# Protein CBFA2T1 (RUNX1T1), Homo sapiens

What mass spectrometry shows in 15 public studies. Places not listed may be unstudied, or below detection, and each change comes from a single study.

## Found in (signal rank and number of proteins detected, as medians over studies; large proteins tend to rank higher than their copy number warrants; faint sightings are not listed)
* Kasumi-1 cells [no. 1300 of 3000 (1 study)]
* Ramos cells [no. 4100 of 6800 (1 study)]
* iPSC-derived neurons [no. 4400 of 7500 (2 studies, 3400 to 5500)]
* induced pluripotent stem cells [no. 4600 of 7900 (4 studies, 2800 to 5500)]
* embryoid bodies [no. 5600 of 9500 (1 study)]
* embryonic stem cells [no. 4800 of 6900 (1 study)]
* iPSC-derived cardiomyocytes [no. 6500 of 11000 (1 study)]

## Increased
* day 2 vs day 0 of neuronal differentiation [H9 human embryonic stem cells differentiating into induced neurons by NGN2 induction]: 1.3-fold (n=2)
* day 4 vs day 0 of neuronal differentiation [H9 human embryonic stem cells differentiating into induced neurons by NGN2 induction]: 2.6-fold (n=2)
* day 6 vs day 0 of neuronal differentiation [H9 human embryonic stem cells differentiating into induced neurons by NGN2 induction]: 3.1-fold (n=2)
* day 8 vs day 0 of neuronal differentiation [H9 human embryonic stem cells differentiating into induced neurons by NGN2 induction]: 2.6-fold (n=2); this study has 2 more such comparisons
* day 3 of neuronal differentiation vs undifferentiated iPSCs [human KOLF2.1J iPSCs differentiated into neurons in culture]: 3-fold (n=5)
* day 7 of neuronal differentiation vs undifferentiated iPSCs [human KOLF2.1J iPSCs differentiated into neurons in culture]: 3.3-fold (n=5)
* day 10 of neuronal differentiation vs undifferentiated iPSCs [human KOLF2.1J iPSCs differentiated into neurons in culture]: 3.4-fold (n=5)
* day 14 of neuronal differentiation vs undifferentiated iPSCs [human KOLF2.1J iPSCs differentiated into neurons in culture]: 3.1-fold (n=5); this study has 2 more such comparisons

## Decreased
* MG132 vs DMSO in complete medium [human HEK293T cells]: 1.9-fold (n=4)
* MG132 vs DMSO in cysteine-free medium [human HEK293T cells]: 1.9-fold (n=4)
* induced hepatocytes vs iPSCs, both control [induced hepatocytes differentiated from human iPSCs in culture vs human induced pluripotent stem cells]: quantified only in iPSC control (n=5)

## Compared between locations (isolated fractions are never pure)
* neurites vs somata, wild-type ZNF804A [Homo sapiens iPSC-derived cortical neurons]: 3.4-fold lower (n=5)

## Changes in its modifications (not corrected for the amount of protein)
* S41 phosphorylation (Q06455): 10% serum (10 min) vs untreated [human cardiac myocytes (HCM) in culture]: 1.8-fold higher (n=4)
* T592 phosphorylation (Q06455): mavacamten vs DMSO control [human cardiac organoids derived from pluripotent stem cells in culture]: 1.8-fold lower (n=4)
* T592 phosphorylation (Q06455): 10% serum (10 min) vs untreated [human cardiac myocytes (HCM) in culture]: 1.9-fold lower (n=4)
* T595 phosphorylation (Q06455): 10% serum (10 min) vs untreated [human cardiac myocytes (HCM) in culture]: 4.1-fold higher (n=4)